# Tmem205 (Transmembrane protein 205), Mus musculus [Q91XE8]

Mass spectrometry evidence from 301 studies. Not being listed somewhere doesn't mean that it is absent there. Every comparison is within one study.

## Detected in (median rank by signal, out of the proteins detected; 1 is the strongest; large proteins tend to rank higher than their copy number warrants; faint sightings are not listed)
  gonadal white adipocytes: rank 360 of 7600 (1 study)
  adipose tissue: rank 390 of 6500 (1 study)
  primary hepatocytes: rank 590 of 4900 (2 studies, 460 to 730)
  intestinal epithelial cells: rank 780 of 7300 (1 study)
  subcutaneous adipose tissue: rank 720 of 6200 (2 studies, 330 to 1100)
  epididymal white adipose tissue: rank 720 of 5300 (4 studies, 260 to 1500)
  visceral adipose tissue: rank 800 of 6300 (2 studies, 420 to 1200)
  liver: rank 700 of 4800 (86 studies, middle half 510 to 1000)
  spinal cord stem cell cultures: rank 990 of 7700 (1 study)
  left ventricle: rank 860 of 5100 (2 studies, 850 to 860)
  small intestine epithelium: rank 850 of 4900 (1 study)
  hepatocytes: rank 800 of 3900 (5 studies, 180 to 2500)
  cancer-associated fibroblasts: rank 960 of 5500 (1 study)
  BV-2 cells: rank 1300 of 8100 (1 study)
  brown adipose tissue: rank 1000 of 4700 (8 studies, middle half 690 to 1100)
  astrocytes: rank 1300 of 6800 (2 studies, 660 to 1900)
  hepatoma cells: rank 1500 of 8600 (1 study)
  sciatic nerve: rank 1400 of 7000 (3 studies, 1400 to 1700)
  peritoneal macrophages: rank 1400 of 6800 (1 study)
  pancreatic islets: rank 1500 of 7200 (4 studies, 1400 to 3500)
  brain endothelial cells: rank 1200 of 4300 (3 studies, 860 to 1600)
  small intestine: rank 1600 of 6900 (1 study)
  cultured microglia: rank 1600 of 7000 (1 study)
  splenic red pulp macrophages: rank 1500 of 6400 (1 study)
  Paneth cells: rank 1300 of 4600 (1 study)
  glomerulus: rank 1300 of 4000 (3 studies, 700 to 2000)
  Paneth cells (Mus musculus with Salmonella enterica): rank 1400 of 4600 (1 study)
  nucleus pulposus: rank 1300 of 4300 (1 study)
  testis: rank 1500 of 5200 (7 studies, 790 to 6600)
  skeletal muscle fibers: rank 840 of 1700 (2 studies, 800 to 880)
  liver sinusoidal endothelial cells: rank 1700 of 6500 (1 study)
  jejunum: rank 1800 of 7600 (2 studies, 1700 to 1900)
  pancreas: rank 1900 of 7400 (2 studies, 1600 to 2100)
  round spermatids: rank 1600 of 5200 (1 study)
  kidney tubules: rank 1700 of 6100 (2 studies, 1200 to 2200)
  kidney: rank 1600 of 5100 (18 studies, middle half 1300 to 2100)
  IMG microglial cells: rank 2100 of 7700 (2 studies, 1400 to 2700)
  subcutaneous white adipose tissue: rank 2100 of 7100 (2 studies, 600 to 3600)
  calvarial osteoblasts: rank 1700 of 4800 (1 study)
  lung: rank 2000 of 6300 (11 studies, middle half 1400 to 2700)
  thoracic aorta: rank 2200 of 7900 (1 study)
  prostate: rank 1400 of 3100 (2 studies, 1000 to 1800)
  superior mesenteric artery: rank 1300 of 2400 (1 study)
  glomerular endothelial cells: rank 1600 of 4000 (1 study)
  spinal cord macrophages: rank 2300 of 8400 (1 study)
  pancreatic cancer cells: rank 2200 of 7100 (1 study)
  bone marrow-derived macrophages: rank 2100 of 6300 (6 studies, 1500 to 4900)
  cardiomyocytes: rank 2000 of 5800 (2 studies, 880 to 3200)
  kidney (Mus musculus with Mouse kidney parvovirus): rank 1300 of 2100 (1 study)
  EpH4 cells: rank 1200 of 1800 (1 study)
  pancreatic cancer organoids: rank 2000 of 5100 (1 study)
  bone marrow-derived dendritic cells (Mus musculus with Murine coronavirus): rank 1400 of 2600 (1 study)
  heart: rank 2000 of 4800 (13 studies, middle half 1600 to 2400)
  sperm: rank 1800 of 4200 (3 studies, 490 to 2000)
  skeletal muscle: rank 1900 of 4200 (4 studies, 1400 to 2300)
  Neuro-2a cells: rank 2400 of 7200 (2 studies, 2300 to 2600)
  bone marrow-derived dendritic cells: rank 1500 of 2600 (1 study)
  proximal colon: rank 2200 of 5900 (1 study)
  Hepa 1-6 cells: rank 2600 of 7800 (1 study)
  right ventricle: rank 2100 of 5000 (2 studies, 950 to 3200)
  distal colon: rank 2300 of 6000 (1 study)
  aorta: rank 2000 of 4200 (2 studies, 1700 to 2200)
  mesangial cells: rank 1800 of 3500 (1 study)
  ileum: rank 2500 of 6100 (1 study)
  skin fibroblasts: rank 2300 of 5400 (1 study)
  soleus muscle: rank 2300 of 5100 (2 studies, 2200 to 2400)
  gastric epithelial cells: rank 2100 of 4400 (1 study)
  colon: rank 3100 of 8800 (3 studies, 3000 to 4400)
  intestine: rank 2200 of 4500 (3 studies, 1400 to 4100)
  osteoclasts: rank 2000 of 3400 (1 study)
  hematopoietic progenitor cells: rank 2700 of 6600 (1 study)
  lung neutrophils: rank 2100 of 4000 (2 studies, 1900 to 2400)
  podocytes: rank 2000 of 3500 (1 study)
  RAW264.7 cells: rank 2600 of 5300 (3 studies, 2000 to 4300)
  muscle: rank 2100 of 3500 (1 study)
  gonadal adipose tissue: rank 2800 of 6400 (1 study)
  colon epithelial cells: rank 2700 of 5800 (2 studies, 1300 to 4100)
  dorsal root ganglion: rank 3200 of 7900 (3 studies, 1300 to 3700)
  Y1 cells: rank 2100 of 3400 (1 study)
  intestinal organoids: rank 2500 of 4600 (3 studies, 1800 to 2500)
  lens: rank 2000 of 3100 (2 studies, 1900 to 2200)
  fetal liver HSPCs: rank 2300 of 3800 (1 study)
  reprogrammed hepatocytes: rank 2300 of 3800 (1 study)
  neural progenitor cells: rank 2900 of 6300 (1 study)
  mast cells: rank 3000 of 6600 (1 study)
  liver endothelial cells: rank 2400 of 4100 (1 study)
  cortical astrocytes: rank 3000 of 6500 (1 study)
  stomach: rank 3400 of 8000 (2 studies, 1300 to 5400)
  bone marrow monocytes: rank 2400 of 4100 (1 study)
  gastrocnemius muscle: rank 2100 of 3000 (2 studies, 1300 to 2800)
  NSC-34 cells: rank 3000 of 6300 (1 study)
  hypothalamus: rank 3200 of 7100 (2 studies, 1700 to 4800)
  neuroblastoma tumor: rank 3600 of 8200 (2 studies, 3100 to 4000)
  B16-F10 cells: rank 3400 of 7400 (1 study)
  left atrium: rank 3000 of 5500 (1 study)
  neural retina: rank 3200 of 6200 (2 studies, 3100 to 3300)
  colon epithelium (Mus musculus with Citrobacter rodentium): rank 3200 of 6300 (1 study)
  retina: rank 3100 of 6000 (4 studies, 1900 to 3800)
  glomeruli: rank 4000 of 9700 (1 study)
  spleen: rank 3700 of 8300 (5 studies, 2400 to 6100)
  immortalized macrophages: rank 3000 of 4900 (1 study)
  primary neurons: rank 4100 of 9200 (1 study)
  paw skin: rank 3600 of 6900 (2 studies, 3300 to 3900)
  MEF cells: rank 3100 of 5100 (1 study)
  kidney glomerulus: rank 4100 of 8800 (1 study)
  striatum: rank 3600 of 6700 (2 studies, 3000 to 4200)
  bone marrow neutrophils: rank 2900 of 4200 (1 study)
  N9 microglia: rank 3500 of 6300 (1 study)
  heart left ventricle: rank 3100 of 5000 (3 studies, 1500 to 3400)
  brain: rank 3800 of 7200 (6 studies, 2100 to 6800)
  forebrain: rank 3900 of 7600 (1 study)
  hippocampal neurons: rank 4000 of 8000 (1 study)
  cortex: rank 3700 of 6700 (1 study)
  preosteoclasts: rank 3400 of 5600 (1 study)
  hippocampus: rank 3800 of 6800 (5 studies, 2200 to 5200)
  right atrium: rank 3400 of 5500 (1 study)
  cortical neurons: rank 4000 of 7300 (2 studies, 3100 to 5000)
  spinal cord neural stem cells: rank 3500 of 5400 (1 study)
  dentate gyrus: rank 3300 of 4700 (1 study)
  embryonic fibroblasts: rank 4300 of 7700 (5 studies, 3700 to 4800)
  lung tumor: rank 3700 of 5500 (1 study)
  microglia: rank 4200 of 6800 (4 studies, 3900 to 4400)
  T cells: rank 4400 of 7400 (1 study)
  cardiac outflow tract: rank 4200 of 6200 (1 study)
  embryonic stem cells: rank 4600 of 7000 (2 studies, 4400 to 4700)
  CD8+ T cells: rank 5200 of 7700 (1 study)

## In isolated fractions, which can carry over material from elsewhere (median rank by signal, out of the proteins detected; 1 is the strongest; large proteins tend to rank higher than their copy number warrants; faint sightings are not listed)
  adipocytes, extracellular vesicles: rank 130 of 1800 (1 study)
  liver, membranes: rank 320 of 3500 (1 study)
  B16-F10 cells, protein aggregates: rank 230 of 1400 (1 study)
  lung, extracellular vesicles: rank 370 of 2600 (1 study)
  gonadal white adipocytes, culture medium: rank 780 of 6900 (1 study)
  liver, mitochondria: rank 490 of 2600 (2 studies, 340 to 640)
  liver, nuclear extract: rank 900 of 6500 (1 study)
  brain microvessels, microvascular fragments: rank 1100 of 9100 (1 study)
  liver, cytoplasm: rank 1100 of 6600 (1 study)
  intestinal organoids, mitochondria: rank 730 of 2700 (1 study)
  bone marrow, membranes: rank 1500 of 8500 (1 study)
  bone marrow, cytoplasm: rank 1500 of 7300 (1 study)
  liver, post-nuclear supernatant: rank 1100 of 3800 (1 study)

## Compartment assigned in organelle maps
  endoplasmic reticulum and golgi apparatus: E14TG2a cells

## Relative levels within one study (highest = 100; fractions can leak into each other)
  liver 100, kidney 34, brain 7
  BV-2 cells 100, cultured microglia 75, microglia 5
  liver 100, kidney 40, brain 15
  liver 100, gonadal adipose tissue 57, subcutaneous white adipose tissue 40, kidney 29
  sciatic nerve 100, dorsal root ganglion 72, dorsal spinal cord 32, paw skin 27
  fractions of neural stem cells: nucleus 100, whole 45
  fractions of 4T1 cells: 2800 g pellet 100, blebbisomes 38, large extracellular vesicles 37, motile vesicles 20, down to small extracellular vesicles 4

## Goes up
  mouse CD8 T cells activated and expanded in culture for 8 days | SGC-0946 vs DMSO | 3.9-fold (n=4)
  mouse embryonic fibroblasts and early iPSC colonies during reprogramming with Yamanaka factors | CYLD-deficient vs wild-type, day 3 of reprogramming | 2.4-fold (n=3)
  mouse embryonic fibroblasts and early iPSC colonies during reprogramming with Yamanaka factors | day 3 vs day 0 of reprogramming, CYLD-deficient | 1.7-fold (n=3)
  mouse embryonic stem cells (E14TG2a) differentiated towards epiblast-like cells | 72 h of epiblast-like cell induction vs untreated | 1.7-fold (n=4)
  mouse EPP2 pancreatic cancer cells with doxycycline-induced Cas9 | Ctu1 knockout vs control, both with 50 nM rapamycin | 1.9-fold (n=5)
  mouse EPP2 pancreatic cancer cells with doxycycline-induced Cas9 | Elp3 knockout vs control, both with 50 nM rapamycin | 2.8-fold (n=5)
  heart of young mice | cardiac-specific Cox10 knockout vs wild type | 1.3-fold (n=5)
  mini-gut organoids grown from mouse Lgr5+ intestinal stem cells in Matrigel | differentiated enterocyte-like state (Wnt inhibition with IWP-2) vs crypt-like state (Wnt stimulation with CHIR99021) | 3-fold (n=3)
  mini-gut organoids grown in Matrigel from mouse Lgr5+ intestinal stem cells | differentiated (Wnt inhibition, IWP-2) vs crypt-like (Wnt stimulation, CHIR99021) | 2.9-fold (n=3)
  kidney of C57BL/6J mice | 4 weeks vs 1 week of age | 2.1-fold (n=10)
  mitochondria isolated from liver of adult C3H/HeJ mice | DEN-induced tumor vs nontumor tissue of DEN-treated mice | 1.5-fold (n=9)
  peptidisc membrane protein library from liver of mice | high-fat diet with ethanol in drinking water vs untreated | quantified only in Liver HFD+ethanol (n=3)
  cytoplasmic fraction of livers from 3-month-old C57BL/6 mice | hepatocyte-specific Atg7 knockout vs control | 1.6-fold
  cultured primary mouse mast cells | IL-4 and IL-33 vs untreated | 1.5-fold (n=4)
  cultured primary mouse mast cells | IgE, IL-4 and IL-33 vs untreated | 2.2-fold (n=4)
  CD11b-positive microglia isolated from cerebrum of mice | APP NL-G-F knock-in vs wild type, 6 months old | 2.3-fold (n=3)
  CD11b-positive microglia isolated from cerebrum of mice | APP NL-G-F knock-in vs wild type, 12 months old | 1.8-fold (n=3)
  pancreatic islets of female mice | beta-cell Vps41 knockout vs floxed control | 2-fold (n=3)

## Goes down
  brown adipose tissue of mice | Emc3 knockout vs floxed control | 5.1-fold (n=3)
  immortalized mouse macrophages with CRISPR MARCKS knockout | LPS (6 h) vs untreated, in MARCKS knockout cells | 1.8-fold (n=3)
  immortalized mouse macrophages with CRISPR MARCKS knockout | LPS (24 h) vs untreated, in MARCKS knockout cells | 2.4-fold (n=3)
  kidney of adult mice | unilateral ureteral obstruction vs sham operation | 2.6-fold (n=5)
  liver of C57BL/6N-background mice | Apc/Smad4 intestinal cancer cachexia vs wild-type littermates, females | 1.6-fold (n=2)
  liver of C57BL/6N-background mice | Apc/Smad4 intestinal cancer cachexia vs wild-type littermates, males | 1.4-fold (n=2)
  liver of BALB/c nude mice | SEKI melanoma xenograft cachexia vs tumour-free controls, females | 1.3-fold (n=2)
  livers of adult female mice after 24 h fasting | hepatocyte Tsc1 knockout vs wild type | 1.3-fold (n=4)
  livers of adult female mice after 24 h fasting | hepatocyte Tsc1 knockout with RagA GTP vs wild type | 1.8-fold (n=4)
  liver of mice | liver-specific Lonp1 knockout vs wild type | 2-fold (n=3)
  cytoplasmic fraction of livers from 3-month-old C57BL/6 mice | p62 T352A knock-in vs p62 wild type, both with hepatocyte Atg7 knockout | 1.6-fold
  lung of adult C57BL/6J mice | bleomycin (21 days) vs PBS, in wild type | 1.5-fold (n=3)
  mouse embryonic fibroblast (MEF) cells | osmotic stress (sucrose 450 mosm/L, 24 h) vs control medium, both Bpgm knockdown | 1.9-fold (n=5)
  oocytes isolated from mouse ovaries | postnatal day 15 vs day 10 | 4-fold (n=6)
  right ventricle of mice | Pkp2 conditional knockout vs control | 1.8-fold (n=5)

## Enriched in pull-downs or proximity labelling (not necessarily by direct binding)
  phagosome lumen proximity-labeling pull-downs from immortalized mouse bone marrow-derived macrophages | HRP-coated bead phagosome labeling vs BSA-coated bead (no HRP) control | quantified only in HRP bead (n=3)
  phagosome lumen proximity-labeling pull-downs from immortalized mouse bone marrow-derived macrophages | HRP-coated E. coli phagosome labeling vs unlabeled E. coli control | quantified only in HRP E. coli (n=3)
  pull-downs with avidin beads from mouse liver lysate | RACK2 pull-down vs beads without RACK2 | 3-fold (n=2)

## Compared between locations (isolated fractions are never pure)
  extracellular vesicles from mouse 4T1 breast cancer cells | MoVes vs small EVs | 6.2-fold higher (n=3)
  extracellular vesicles from mouse 4T1 breast cancer cells | MoVes vs large EVs | 1.9-fold lower (n=3)
  Mus musculus | brain capillary fraction vs whole brain lysate | 1.8-fold higher (n=4)
  Mus musculus | dorsal spinal cord vs dorsal root ganglia | 2.2-fold lower (n=6)
  Mus musculus | kidney vs brain | 5-fold higher (n=2)
  Mus musculus | kidney vs brain | 2.7-fold higher (n=2)
  Mus musculus nuclear extract | kidney vs liver, ZT4 | 5.9-fold lower (n=3)
  Mus musculus nuclear extract | kidney vs liver, ZT7 | 6.1-fold lower (n=3)
  heart tissue of mice | left atrium vs left ventricle | 3.3-fold higher (n=3)
  hepatocytes sorted by CD73 and E-cadherin from mouse liver | lobule layer 8 vs lobule layer 1 | 1.9-fold lower (n=5)
  Mus musculus | liver vs brain | 15-fold higher (n=2)
  Mus musculus | liver vs brain | 6.6-fold higher (n=2)
  Mus musculus membranes | lung vs liver | quantified only in Liver untreated (n=3)
  Mus musculus nuclear extract | lung vs liver, ZT7 | 6.4-fold lower (n=3)
  Mus musculus nuclear extract | lung vs liver, ZT10 | 7.5-fold lower (n=3)
  Mus musculus | mesangial cells vs endothelial cells | 1.5-fold lower (n=5)
  mouse neural stem cells | nucleus vs whole cell input | 2.1-fold higher (n=4)